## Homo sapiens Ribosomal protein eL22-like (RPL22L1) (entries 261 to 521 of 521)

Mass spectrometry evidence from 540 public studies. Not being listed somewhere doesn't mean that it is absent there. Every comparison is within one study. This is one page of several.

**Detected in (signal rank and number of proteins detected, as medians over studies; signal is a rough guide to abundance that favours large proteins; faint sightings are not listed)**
luminal progenitor cells [rank 3900 of 5800 (1 study)]
HepG2 cells [rank 4600 of 8200 (6 studies, 2400 to 5100)]
EOL-1 cells [rank 4000 of 5900 (1 study)]
ovarian tumor [rank 4200 of 6400 (1 study)]
peripheral blood leukemia cells [rank 4000 of 5800 (1 study)]
HFFF-TERT fibroblasts (Homo sapiens with Human betaherpesvirus 5) [rank 4200 of 6200 (1 study)]
cultured cancer cells [rank 4900 of 8300 (1 study)]
blood outgrowth endothelial cells [rank 4900 of 8300 (1 study)]
MIA PaCa-2 cells [rank 4400 of 6900 (2 studies, 4200 to 4700)]
cardiac endothelial cells [rank 4900 of 8400 (1 study)]
iPSC-derived astrocytes (Homo sapiens with JC polyomavirus) [rank 4700 of 7600 (1 study)]
embryoid bodies [rank 5300 of 9500 (1 study)]
Caco-2 cells [rank 4600 of 7400 (1 study)]
NCI-H1568 cells [rank 4600 of 7200 (1 study)]
Caco-2 cells (Homo sapiens with Severe acute respiratory syndrome coronavirus 2) [rank 4700 of 7400 (1 study)]
HaCaT cells [rank 5200 of 9000 (2 studies, 4700 to 5700)]
iPSC-derived macrophages [rank 5600 of 9100 (1 study)]
RC-K8 cells [rank 5200 of 7800 (1 study)]
valve interstitial cells [rank 5200 of 7600 (1 study)]
COR-L24 cells [rank 5700 of 8500 (1 study)]
ARPE-19 cells [rank 5700 of 8300 (1 study)]
SK-MEL-28 cells [rank 7300 of 11000 (1 study)]

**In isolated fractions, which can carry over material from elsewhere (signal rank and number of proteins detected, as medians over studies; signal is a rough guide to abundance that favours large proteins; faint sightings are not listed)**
IMR-90 cells, insoluble fraction [rank 18 of 7300 (1 study)]
mammary epithelial cells, ribosomes [rank 37 of 880 (1 study)]
umbilical vein endothelial cells, mitochondria (Homo sapiens with Acinetobacter baumannii) [rank 240 of 2600 (1 study)]
HCT116 cells, membranes [rank 420 of 3800 (1 study)]
HCT116 cells, nucleus [rank 440 of 3500 (3 studies, 390 to 670)]
C-33 A cells, cytoplasm [rank 420 of 2300 (1 study)]
iPSC-derived cardiac fibroblast matrix, decellularized extracellular matrix [rank 730 of 5700 (1 study)]
HAP1 cells, mitochondria [rank 540 of 2700 (1 study)]
U2OS cells, microtubule-enriched residue [rank 610 of 2800 (1 study)]
HCT116 cells, cytoplasm [rank 670 of 3200 (1 study)]
SK-N-AS cells, plasma membrane [rank 790 of 4400 (1 study)]
umbilical vein endothelial cells, mitochondria [rank 680 of 2900 (1 study)]
HEK293 cells, Sarkosyl-soluble fraction [rank 760 of 3300 (1 study)]
BLaER1 cells, chromatin [rank 940 of 4800 (1 study)]
BEL-1 cells, cell surface [rank 670 of 2300 (1 study)]
HEK293T cells, microsomes [rank 1100 of 5600 (1 study)]
neuroblastoma xenograft, plasma membrane [rank 840 of 3300 (1 study)]
BEAS-2B cells, cytoplasm [rank 970 of 3800 (1 study)]
LNCaP cells, extracellular vesicles [rank 980 of 3800 (1 study)]
engineered vascular tissue, ECM-enriched extract (guanidine) [rank 1500 of 7800 (1 study)]
IMR-90 cells, soluble fraction [rank 1700 of 7100 (1 study)]

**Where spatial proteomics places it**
nucleus [NCI-H1568 cells, NCI-H1975 cells, NCI-H2009 cells, HEK293 cells]
high-density nucleosol, including ribosome [HCC827 cells, NCI-H322 cells]
ribosome [SGBS adipocytes, CFBE41o- cells]

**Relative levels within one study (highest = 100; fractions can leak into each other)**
endometrium cancer cell lines 100, autonomic ganglia cancer cell lines 46, prostate cancer cell lines 36, large intestine cancer cell lines 33, down to bone cancer cell lines 8
HCC1569 cells 100, LCC2 cells 43, MCF7 cells 38, BT-549 cells 37, down to HCC1187 cells 28
CAL-51 cells 100, HCC1143 cells 37, HCC1419 cells 32, HCC38 cells 32, down to SUM149PT cells 28
HCC1599 cells 100, HCC2157 cells 25, MDA-MB-468 cells 22, MDA-MB-453 cells 21, down to BT-549 cells 17
liver sinusoidal endothelial cells 100
RKO cells 100, induced pluripotent stem cells 43, HT-29 cells 4
BEL-1 cells cell surface 100, EBV B lymphoblastoid cells cell surface 66, REH cells cell surface 25, SUP-B15 cells cell surface 24, down to RS4;11 cells cell surface 14
ML-2 cells 100, OCI-AML2 cells 83, SD-1 cells 55, OCI-AML5 cells 46, down to OCI-AML3 cells 3
SH-4 cells 100, A375 cells 79, RPMI-7951 cells 45, G-361 cells 11, down to SK-MEL-3 cells 3
MOLT-3 cells 100, COG-LL-332h cells 99, MOLT-4 cells 89, CCRF-HSB-2 cells 83, down to COG-LL-394h cells 9
TT cells 100, COR-L24 cells 43, KYSE-270 cells 14, SU.86.86 cells 5
SK-N-AS cells 100, HEK293T cells 32, Jurkat cells 20, CAL-33 cells 8
HCT116 cells 100, RPE1 cells 30, HEK293T cells 12, U2OS cells 12
PH5CH hepatocytes 100, HepG2 cells 34, SNU-182 cells 32, Hep3B cells 29, down to HuH-1 cells 5
SK-MEL-2 cells 100, SK-MEL-147 cells 59, NCI-H2030 cells 25, MCF7 cells 7, down to BLM cells 2
PH5CH cells 100, HepG2 cells 35, SNU-182 cells 32, Hep3B cells 29, down to PH5CM-LTb1 cells 3
astrocytes 100, GIN8 cells 46
astrocytes membranes 100, GIN8 cells membranes 46
IGROV1 cells 100, ES-2 cells 44, A2780 cells 30
NOMO-1 cells 100, K562 cells 1, MOLM-16 cells 1
MCF10A cells 100, MDA-MB-231 cells 1, BT-549 cells 1
fractions of HEK293T cells: microsomes 100, whole 27, SEC61b-positive ER membrane vesicles 17

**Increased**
PeS-9 (4 µM, 48 h) vs DMSO vehicle — human 22Rv1 prostate cancer cells — 1.7× (n=3)
22Rv1 prostate cancer cells vs benign RWPE-1 cells, both in MEM — human 22Rv1 prostate cancer cells vs human RWPE-1 benign prostate epithelial cells — 14× (n=3)
PRDX6 knockdown vs control siRNA — human A549 lung carcinoma cells — 2.1× (n=3)
PRDX6 knockdown vs control siRNA, both with 4 Gy ionizing radiation — human A549 lung carcinoma cells — 1.9× (n=3)
EBV infection (2 days) vs uninfected — primary B cells isolated from human peripheral blood and cultured — 4.8× (n=3)
EBV infection (4 days) vs uninfected — primary B cells isolated from human peripheral blood and cultured — 6.8× (n=3)
EBV infection (7 days) vs uninfected — primary B cells isolated from human peripheral blood and cultured — 5.2× (n=3)
EBV infection (14 days) vs uninfected — primary B cells isolated from human peripheral blood and cultured — 4× (n=3)
EBV infection (28 days) vs uninfected — primary B cells isolated from human peripheral blood and cultured — 3.8× (n=3)
colon tumour vs non-tumour mucosa — extracellular vesicles isolated from the interstitium of human colon tissue — 3.9× (n=10)
MG132 vs DMSO in cysteine-free medium — human HEK293T cells — 2× (n=4)
Crohn's disease vs healthy control — intestinal biopsies (ileum or colon) from newly diagnosed, treatment-naive patients and healthy controls — 2.4× (n=67)
passage 0 vs day 17 of differentiation — human induced pluripotent stem cells differentiated into keratinocytes in culture — 5.4× (n=5)
day 1 vs day 0 of doxycycline-induced NGN3 differentiation — human NGN3-inducible iPSC-derived neurons (NGN3m line) differentiated in culture — quantified only in Day 1 (n=3)
erdafitinib-resistant vs parental — human JMSU1 bladder cancer cells — 3.6× (n=3)
activation for 18 h vs unstimulated — human Jurkat T cells — 2× (n=3)
chronic BRAF-inhibitor resistant vs parental, both DMSO-treated — human K029A melanoma cells — 5.4× (n=3)
LNCaP prostate cancer cells vs benign RWPE-1 cells, both in MEM — human LNCaP prostate cancer cells vs human RWPE-1 benign prostate epithelial cells — 40× (n=3)
stimulation (anti-CD3/CD28, IL-12, IL-18, 18 h) vs IL-2 only — IL-2 expanded human MAIT cells isolated from blood and cultured — 2.7× (n=4)
FGF4 (24 h) vs control — human MCF-7 breast cancer cells — 1.5× (n=3)
EZH2 inhibitor vs DMSO — human OCI-Ly8 diffuse large B cell lymphoma cells — 2× (n=4)
DOT1L inhibitor plus EZH2 inhibitor vs DMSO — human OCI-Ly8 diffuse large B cell lymphoma cells — 2.1× (n=4)
doxycycline-induced CDS2 knockout vs DMSO vehicle — human OMM2.5 uveal melanoma cells expressing Cas9 with a doxycycline-inducible CDS2 sgRNA — 1.4× (n=3)
day 59 duct-like organoids vs day 13 pancreatic progenitors — pancreatic cells differentiated in vitro from human embryonic stem cell line HUES8 — 1.5× (n=3)
48 h after enzymatic dissociation vs undissociated monolayer — human induced pluripotent stem cell-derived retinal pigment epithelium monolayers — 2.2× (n=3)
10 µM TBBPA vs DMSO (8 days) — in vitro differentiated human SGBS adipocytes — 2.1× (n=4)
chronic vs acute stimulation at day 8 — in vitro stimulated primary human T cells — 6.7× (n=3)
etoposide-resistant WERI-ETOR vs parental WERI-RB1 — human WERI-RB1 retinoblastoma cells — quantified only in WERI-ETOR (n=5)

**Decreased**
6-thioguanine vs untreated, in parental cells — human A375 melanoma cells — quantified only in parental untreated (n=3, technical repeats)
riboflavin-deficient vs 1 µM riboflavin medium, 144 h — human A375 melanoma cells — 2.5× (n=5)
CR-1-31-B (10 nM, 36 h) vs DMSO — human A375 melanoma cells — 1.7× (n=4)
CR-1-31-B (10 nM, 36 h) vs DMSO — BRAF-inhibitor-resistant human A375R melanoma cells selected with PLX4032 — 1.6× (n=4)
BRAF-inhibitor-resistant A375R vs parental A375, both DMSO-treated — BRAF-inhibitor-resistant human A375R melanoma cells selected with PLX4032 vs human A375 melanoma cells — 1.8× (n=4)
gefitinib (48 h) vs untreated, both with control siRNA — human A431 epidermoid carcinoma cells — 1.4× (n=3)
PR8 wild-type influenza A virus infection vs mock — human A549 cells — 2× (n=6)
PR8 virus with NS1 F103/M106 infection vs mock — human A549 cells — 2.4× (n=6)
RTCB knockout vs non-targeting control, both pre-treated with interferon alpha — human A549 lung adenocarcinoma cells pre-treated with interferon alpha — quantified only in NTC control (n=4)
DZNep vs vehicle, mock-infected — human A549-ACE2 cells — quantified only in mock vehicle (n=4)
SARS-CoV-2 infection (24 h) vs uninfected — human A549-ACE2 cells — 1.4× (n=2)
quiescent (G0) vs cycling (G1) — human acute myeloid leukemia cells sorted by cell-cycle state — 1.8× (n=3)
TGS1 knockdown vs control shRNA — human acute myeloid leukaemia cells — 1.5× (n=3)
HIV-1 and SARS-CoV-2 co-infection vs mock — primary human brain astrocytes cultured from healthy cortical tissue — 1.3× (n=3)
24 h after induction vs uninduced, both DMSO vehicle — chromatin fraction of human BLaER1 cells — 1.8× (n=3)
BT-549 triple-negative breast cancer cells vs non-tumorigenic MCF-10A cells — human BT-549 breast cancer cells vs human MCF-10A breast epithelial cells — 79× (n=9)
tazemetostat vs DMSO, wild-type HIV-1 infection — human CD4+ T cells infected in vitro with wild-type HIV-1 — 1.5× (n=6)
1% O2 vs 20% O2 for 7 days — primary human coronary artery endothelial cells cultured for 7 days — 1.9× (n=5)
cortical organoids (IDMA medium) vs undifferentiated iPSCs — 10-week cortical organoids differentiated from human induced pluripotent stem cells vs human induced pluripotent stem cells (UCLiOO017-A-1 line) — quantified only in iPSC (n=3)
everolimus vs DMSO — CT5-3hTERT cancer-associated fibroblast spheroids — 2.2× (n=3)
luminespib vs DMSO — CT5-3hTERT cancer-associated fibroblast spheroids — 2.3× (n=3)
omipalisib vs DMSO — CT5-3hTERT cancer-associated fibroblast spheroids — 1.9× (n=3)
embryoid bodies vs iPSCs — embryoid bodies differentiated from human hi12 iPSCs vs human hi12 induced pluripotent stem cells — 3.3× (n=3)
embryoid body differentiation vs undifferentiated stem cells — embryoid bodies differentiated from human HS980 embryonic stem cells vs human HS980 embryonic stem cells — 2.2× (n=3)
doxycycline-induced EWSR1-FLI1 knockdown vs untreated — human EW-7 Ewing sarcoma cells with doxycycline-inducible EWSR1-FLI1 shRNA — 1.6× (n=3)
neoplastic parenchyma vs histologically healthy acinar parenchyma — microdissected parenchymal regions of pancreas from pancreatic ductal adenocarcinoma patients — 2.9× (n=9)
HSV-1 infection 36 h vs 0 h — human gingival fibroblasts cultured in vitro — 1.6× (n=3)
HSV-1 infection 48 h vs 0 h — human gingival fibroblasts cultured in vitro — 1.8× (n=3)
HSV-1 infection 72 h vs 0 h — human gingival fibroblasts cultured in vitro — 2.1× (n=3)
YRDC knockdown vs control knockdown, both in high threonine medium — human GSC456 glioblastoma stem cells — 1.7× (n=4)
USP18 knockout vs wild type, both treated with IFN — human HAP1 cells — 1.7× (n=3)
NUP58 hypomorphic mutant clones vs empty vector control, both early passage — human HAP1 cells — 2× (n=3)
gefitinib-resistant HCC827/GR vs parental HCC827 — human HCC827 lung adenocarcinoma cells — 2.1× (n=3)
MRPS31 knockout vs wild type — human HEK293 cells — 9.9× (n=4)
chronic heat stress 39 °C for 1 day vs 37 °C, wild type — human HEK293T cells — 1.5× (n=3)
chronic heat stress 39 °C for 4 days vs 37 °C, wild type — human HEK293T cells — 1.7× (n=3)
chronic heat stress 39 °C for 4 days vs 37 °C, Hsp90β knockout — human HEK293T cells — 1.5× (n=3)
TIMMDC1 knockout vs wild type — human HEK293T cells — 3.6× (n=3)
14 days on 2D polystyrene vs day 0 — CD34-positive hematopoietic stem cells from mobilized peripheral blood of healthy donors, expanded in vitro — 2.2× (n=4)
14 days on 3D PDMS scaffolds vs day 0 — CD34-positive hematopoietic stem cells from mobilized peripheral blood of healthy donors, expanded in vitro — 3.1× (n=4)
5 µM tebufenpyrad vs DMSO control, 24 h — differentiated human HepaRG liver cells — 2.9× (n=3)
10 µM tebufenpyrad vs DMSO control, 24 h — differentiated human HepaRG liver cells — 6.9× (n=3)
day 12 of hepatogenic differentiation vs day 0 undifferentiated — human induced pluripotent stem cells undergoing hepatogenic differentiation — 7.6× (n=4)
JMJD5 (KDM8) knockout vs wild type — human HepG2 cells — 2.3× (n=3)
HCMV infection (72 h) vs mock, in wild-type cells — human HFF-1 foreskin fibroblasts — 1.7× (n=4)
HCMV infection (48 h) vs mock, in ZAP knockout cells — human HFF-1 foreskin fibroblasts — 1.7× (n=4)
Torin2 (24 h) vs DMSO — human HMC3 microglial cells — 1.6× (n=3)
miR-940 overexpression vs control pre-miR transfection — human HT-1080 fibrosarcoma cells — 1.7× (n=4)
elesclomol with CuCl2 vs vehicle (DMSO) — human HT-1080 fibrosarcoma cells — 1.3× (n=3)
PSTK knockout vs wild type — human HT-1080 cells — 2.7× (n=5)
PSTK knockout vs wild type, both treated with BSO — human HT-1080 cells — 3.8× (n=5)
10 mM FAC with copper vs 10 mM FAC alone — human Huh7 hepatoma cells — 1.5× (n=4)
Inflachromene (5 days) vs untreated — proliferative early-passage human IMR90 lung fibroblasts — 4.5× (n=3)
induced hepatocytes vs iPSCs, both control — induced hepatocytes differentiated from human iPSCs in culture vs human induced pluripotent stem cells — 20× (n=5)
Ngn2-induced neurons (18 days) vs hiPSCs — human hiPSC-derived Ngn2-induced neurons vs human hiPSCs — 54× (n=2)
day 1 vs day 0 of neuronal differentiation — H9 human embryonic stem cells differentiating into induced neurons by NGN2 induction — 2.3× (n=2)
day 2 vs day 0 of neuronal differentiation — H9 human embryonic stem cells differentiating into induced neurons by NGN2 induction — 4.5× (n=2)
day 4 vs day 0 of neuronal differentiation — H9 human embryonic stem cells differentiating into induced neurons by NGN2 induction — 5.9× (n=2)
day 6 vs day 0 of neuronal differentiation — H9 human embryonic stem cells differentiating into induced neurons by NGN2 induction — 6× (n=2); this study has 3 more such comparisons
9 days of differentiation vs undifferentiated iPSCs — human iPSC-derived NGN2-induced glial-free excitatory neurons (igNeurons) differentiated from iPSCs — quantified only in iPSC day 0 (n=3)
day 40 neurons vs undifferentiated iPSCs — human iPSC-derived NGN2-induced glial-free excitatory neurons (igNeurons) differentiated from iPSCs — quantified only in iPSC day 0 (n=3)
day 14 of neuronal induction vs undifferentiated iPSCs — human iPSC-derived cells carrying doxycycline-inducible NGN2, cultured feeder-free — quantified only in iPSC (n=3)
day 17 of differentiation vs day 0 — human induced pluripotent stem cells differentiated into keratinocytes in culture — 4.3× (n=5)
day 3 of neuronal differentiation vs undifferentiated iPSCs — human KOLF2.1J iPSCs differentiated into neurons in culture — 4.4× (n=5)
day 7 of neuronal differentiation vs undifferentiated iPSCs — human KOLF2.1J iPSCs differentiated into neurons in culture — 28× (n=5)
day 10 of neuronal differentiation vs undifferentiated iPSCs — human KOLF2.1J iPSCs differentiated into neurons in culture — 61× (n=5)
day 21 of neuronal differentiation vs undifferentiated iPSCs — human KOLF2.1J iPSCs differentiated into neurons in culture — quantified only in day 0 (n=5)
day 28 of neuronal differentiation vs undifferentiated iPSCs — human KOLF2.1J iPSCs differentiated into neurons in culture — quantified only in day 0 (n=5)
day 4 of differentiation vs day 0 iPSCs — human Ff-I01 iPSCs differentiated into hepatocyte-like cells in 2D culture — 2.8× (n=2)
day 7 of differentiation vs day 0 iPSCs — human Ff-I01 iPSCs differentiated into hepatocyte-like cells in 2D culture — 8.8× (n=3)
day 9 of differentiation vs day 0 iPSCs — human Ff-I01 iPSCs differentiated into hepatocyte-like cells in 2D culture — 10× (n=3)
day 11 of differentiation vs day 0 iPSCs — human Ff-I01 iPSCs differentiated into hepatocyte-like cells in 2D culture — 5.5× (n=3)
day 13 of differentiation vs day 0 iPSCs — human Ff-I01 iPSCs differentiated into hepatocyte-like cells in 2D culture — 4.1× (n=3)
apical-out suspension culture vs Matrigel culture, both in differentiation medium for 6 days — human jejunal enteroids derived from adult stem cells — quantified only in Matrigel enteroids (n=4)
pitavastatin (24 h) vs DMSO, in BRAF-inhibitor resistant cells — human K029A melanoma cells — 1.3× (n=3)
differentiation day 1 (24 h) vs proliferating myoblasts (day -1) — immortalized human KM155C25 skeletal muscle satellite cells — 1.9× (n=3)
differentiation day 2 (48 h) vs proliferating myoblasts (day -1) — immortalized human KM155C25 skeletal muscle satellite cells — 1.9× (n=3)
differentiation day 3 (72 h) vs proliferating myoblasts (day -1) — immortalized human KM155C25 skeletal muscle satellite cells — 1.9× (n=3)
differentiation day 4 (96 h) vs proliferating myoblasts (day -1) — immortalized human KM155C25 skeletal muscle satellite cells — 2.4× (n=3)
apalutamide-resistant vs parental — human LNCaP prostate cancer cells grown in 2D culture — 1.9× (n=3)
day 15 of differentiation vs day 0, wild type — human LUHMES cells differentiated towards neurons in culture — 13× (n=3)
STARD7 shRNA knockdown vs control shRNA — human MCF7 breast cancer cells — 2.9× (n=3)
CD44 siRNA knockdown vs control — human MDA-MB-231 breast cancer cells — 1.3× (n=3)
palbociclib (7 days) vs DMSO, in serum-containing medium — human MDA-MB-231 breast cancer cells — 4.6× (n=2)
palbociclib (7 days) vs DMSO, serum-free medium for the last 24 h — human MDA-MB-231 breast cancer cells — 2.7× (n=3)
MDA-MB-231 triple-negative breast cancer cells vs non-tumorigenic MCF-10A cells — human MDA-MB-231 breast cancer cells vs human MCF-10A breast epithelial cells — 52× (n=9)
radioresistant vs parental (radiosensitive) — human MDA-MB-231 triple-negative breast cancer cells — 4.2× (n=3)
TA shRNA knockdown vs wild type (10 days) — human MKL-1 Merkel cell carcinoma cells — 1.5× (n=3)
100 nM crenolanib vs DMSO control — human MOLM-14 acute myeloid leukemia cells — 1.8× (n=3)
crenolanib plus HPI-1 combination vs DMSO control — human MOLM-14 acute myeloid leukemia cells — 1.8× (n=3)
IFN-γ (48 h) vs no IFN-γ, both with PTP4A1 siRNA — human NCI-H1944 lung adenocarcinoma cells — 1.3× (n=3)
neural progenitor cells vs pluripotent stem cells — neural progenitor cells differentiated from human induced pluripotent stem cells vs human induced pluripotent stem cells — 2.2× (n=6)
radioresistant OE33R vs parental radiosensitive OE33P — human OE33 oesophageal adenocarcinoma cells — 5.9× (n=4)
wheldone (1 µM, 24 h) vs DMSO — human OV231 ovarian cancer cells — 1.5× (n=3)
PRLX-93936 (500 nM, 10 h) vs DMSO — human PANC-1 pancreatic cancer cells — 1.7× (n=3)
RMC-7977 (168 h) vs DMSO — human PANC-1 pancreatic cancer cells — 2.3× (n=3)
acinar cell carcinoma vs normal — formalin-fixed paraffin-embedded pancreas tissue from people — 3.6× (n=9)
pancreatoblastoma vs normal — formalin-fixed paraffin-embedded pancreas tissue from people — 3.3× (n=9)
pancreatic ductal adenocarcinoma vs normal — formalin-fixed paraffin-embedded pancreas tissue from people — 6.4× (n=9)
500 nM brequinar (24 h) vs DMSO — human PaTu-8902 pancreatic cancer cells — 1.7× (n=3)
5 uM brequinar (24 h) vs DMSO — human PaTu-8902 pancreatic cancer cells — 2.2× (n=3)
500 nM brequinar (24 h) vs DMSO — human PaTu-8988T pancreatic cancer cells — 1.4× (n=3)
5 uM brequinar (24 h) vs DMSO — human PaTu-8988T pancreatic cancer cells — 1.7× (n=3)
day 3 vs day 0 of neuronal induction, 2D culture — human ReNcell neural stem cells differentiated into neurons — 2.2× (n=2)
day 8 vs day 0 of neuronal induction, 2D culture — human ReNcell neural stem cells differentiated into neurons — 4.2× (n=2)
day 18 vs day 0 of neuronal induction, 2D culture — human ReNcell neural stem cells differentiated into neurons — 2.9× (n=2)
day 18 vs day 0 of neuronal induction, 3D culture — human ReNcell neural stem cells differentiated into neurons — 2× (n=2)
RAB18 knockout vs wild type — human RPE1 cells — 2.1× (n=3)
palbociclib 6 days vs 2 days — human RPE1 cells arrested in G1 with palbociclib — 2.3× (n=3)
palbociclib alone (enlarged) vs palbociclib plus Torin1 for 6 days — human RPE1 cells arrested in G1 with palbociclib — 1.5× (n=3)
enlarged cells vs contact-inhibited cells, both in palbociclib for 6 days — human RPE1 cells arrested in G1 with palbociclib — 1.4× (n=3)
rosiglitazone vs DMSO (8 days) — in vitro differentiated human SGBS adipocytes — 1.6× (n=3)
10 µM TCBPS vs DMSO (8 days) — in vitro differentiated human SGBS adipocytes — 1.6× (n=4)
differentiation for 10 days vs undifferentiated, wild type — human SH-SY5Y neuroblastoma cells — 3.9× (n=3)
4 days vs 0 min of differentiation — human pluripotent stem cells differentiating into cerebral organoids — 1.5× (n=4)
8 days vs 0 min of differentiation — human pluripotent stem cells differentiating into cerebral organoids — 1.4× (n=4)
MZ1-resistant vs parental — human SUM159 breast cancer cells — 4.1× (n=4)
SW620 vs SW480 cells — human SW620 colorectal adenocarcinoma cells vs human SW480 colorectal adenocarcinoma cells — 2.5× (n=3)
DON vs untreated — human U1 promonocytic cells latently infected with HIV-1 — 1.8× (n=3)
DON plus prostratin vs untreated — human U1 promonocytic cells latently infected with HIV-1 — 1.6× (n=3)
temozolomide for 13 days vs untreated — human U251 glioblastoma cells under continuous temozolomide treatment — 1.6× (n=5)
temozolomide for 21 days vs untreated — human U251 glioblastoma cells under continuous temozolomide treatment — 2.1× (n=5)
32 °C vs 37 °C in CPSF6 knockdown cells — human U-2 OS osteosarcoma cells — 1.5× (n=4)
1 mM glyoxal (48 h) vs untreated — primary human umbilical vein endothelial cells (HUVEC) — 2.2× (n=4)
TBXT-inhibiting DARPin D4 vs control DARPin E3_5, both with IGFBP3 knockout — human UM-Chor1 chordoma cells expressing Cas9 — 1.9× (n=3)
aging vs control — human WI-38 fibroblast cells — 4.3×

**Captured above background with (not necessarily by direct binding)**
GST-Spike tail (1237-1273) pull-down vs GST alone — glutathione-Sepharose pull-downs from human 293T cell lysate — quantified only in Full tail (n=3)
NCAP-GFP-His pull-down vs GFP-His alone, both after 100 µM arsenite for 1 h — anti-His pull-downs from human A549 lung carcinoma cells transfected with GFP-His-tagged constructs — quantified only in NCAP, arsenite (n=3)
CBX2 pull-down vs parental control — nuclear extract pull-downs from human diffuse midline glioma cells — quantified only in CBX2 wild-type (n=3)
SpCas9-Flag pull-down vs negative control pull-down — anti-FLAG pull-downs from human DU145 cells — 230× (n=3)
ADAR1 p150 wild-type bait vs GFP control bait, no interferon — tagged-bait pull-downs from human Flp-In T-REx 293 cells — 63× (n=2)
ADAR1 p110 EAA mutant bait vs GFP control bait, no interferon — tagged-bait pull-downs from human Flp-In T-REx 293 cells — 49× (n=3)
ADAR1 p150 wild-type bait vs GFP control bait, interferon treated — tagged-bait pull-downs from human Flp-In T-REx 293 cells — 53× (n=3)
ADAR1 p110 EAA mutant bait vs GFP control bait, interferon treated — tagged-bait pull-downs from human Flp-In T-REx 293 cells — 57× (n=3)
N-terminally FLAG-HA-tagged FAM98B pull-down vs parental cells without construct — anti-FLAG pull-downs from human HEK Flp-In T-REx 293 cells — 2.3× (n=3)
STG-p62 pull-down vs p62 knockout pull-down — GFP-Trap pull-downs from the membranous fraction of human Hap1 cells — 2.5× (n=3)
RNase H digestion of full-length 45S rRNA vs no RNase H — UV-crosslinked human HCT116 cells, RNA-crosslinked proteins released by targeted RNase H digestion — quantified only in 45S digested (n=4)
DDX5 IP vs IgG IP, mock-infected — anti-DDX5 immunoprecipitates from human HCT116 cells — quantified only in Mock DDX5 (n=2)
DDX5 IP vs IgG IP, SINV-infected — anti-DDX5 immunoprecipitates from human HCT116 cells — quantified only in SINV DDX5 (n=3)
ADAR1 p150 wild-type bait vs GFP bait, interferon-treated — pull-downs from human Flp-In T-REx 293 cells expressing tagged GFP or ADAR1 — quantified only in p150 WT interferon (n=3)
hydroxylamine-treated (S-palmitoylated protein enrichment) vs no hydroxylamine control — acyl-biotin exchange streptavidin pull-downs from human HEK293 cells — quantified only in hydroxylamine (n=4)
miniTurbo-CSNK1G1 (30 min biotin) vs miniTurbo-V5 alone (60 min biotin) — streptavidin pull-downs from human HEK293T cells — quantified only in CK1γ1 bait (n=3)
3xFLAG-SidL-H571A pull-down vs 3xFLAG-GFP pull-down — anti-FLAG pull-downs from human HEK293T cells transfected with 3xFLAG-tagged constructs — quantified only in SidL-H571A bait (n=3)
GOPC-ROS1 pull-down vs empty vector pull-down — affinity purifications from immortalized normal human astrocytes — 3.5× (n=3)
IRE1β-FLAG pull-down vs control without transgene — anti-FLAG pull-downs from human LS174T colon epithelial cells — 10× (n=3)
MFN2 pull-down vs IgG control pull-down, in wild-type cells — anti-MFN2 immunoprecipitations from human MShef11 embryonic stem cells vs anti-IgG control immunoprecipitations from human MShef11 embryonic stem cells — 2.4× (n=3)
BirA-KINDLIN3 vs wild type, both without added biotin — streptavidin pull-downs from human NB4 promyelocytic leukemia cells differentiated with ATRA for 7 days — quantified only in BirA-KINDLIN3 no biotin (n=3)
Flag-VHL pull-down vs control pull-down — anti-FLAG pull-downs from human RCC4 cells — quantified only in Flag-VHL (n=3)

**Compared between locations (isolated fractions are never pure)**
embryonal carcinoma cells vs foreskin fibroblasts — Homo sapiens — quantified only in Fibroblasts (n=3)
cultured fibroblasts vs cultured keratinocytes — Homo sapiens — 6.2× higher (n=5)
embryonic stem cells vs foreskin fibroblasts — Homo sapiens — quantified only in Fibroblasts (n=3)
immortalized HCMEC/D3 cells vs primary HBMVEC — Homo sapiens — 6.3× lower (n=3)
microsomes vs cell lysate — human HEK293T cells expressing cleavable epitope-tagged SEC61b — 3.2× higher (n=3)
HepG2 cells vs PH5CH hepatocytes — Homo sapiens — 2.8× lower (n=3)
HLE cells vs PH5CH hepatocytes — Homo sapiens — 11× lower (n=3)
Huh-7 Lunet hepatoma cells vs HEK293 cells — Homo sapiens — quantified only in HEK293 (n=4)
HUVECs vs iPSCs — Homo sapiens — 2.3× higher (n=3)
hiPS cells vs HEK293 cells, both carrying inducible KRAB-dCas9 — Homo sapiens — 3.2× higher (n=3)
CD44-negative GLAST-negative oligodendrocyte-like cells vs CD44-positive GLAST-positive astrocyte-like cells — sorted cells of the IDH1-mutant astrocytoma-derived line LGG275 after growth factor withdrawal — 1.8× higher (n=3)
islets vs exocrine tissue, non-pregnant — Homo sapiens — 2.4× lower (n=6)
RKO cells vs iPSCs — Homo sapiens — 2.3× higher (n=3)
RS4;11 B-ALL cells vs EBV B lymphoblastoid cells — Homo sapiens cell surface — 4.7× lower (n=3)

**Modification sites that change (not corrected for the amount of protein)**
K101 acetylation (Q6P5R6): HDAC3 knockout with catalytically inactive HDAC3 vs wild type — human HAP1 cells — 1.8× lower (n=3)
K70 acetylation (Q6P5R6): HDAC3 knockout with catalytically inactive HDAC3 vs wild type — human HAP1 cells — 1.7× lower (n=3)
S118 phosphorylation (Q6P5R6): okadaic acid vs untreated — human retinal pigment epithelial cells — 1.3× lower (n=3)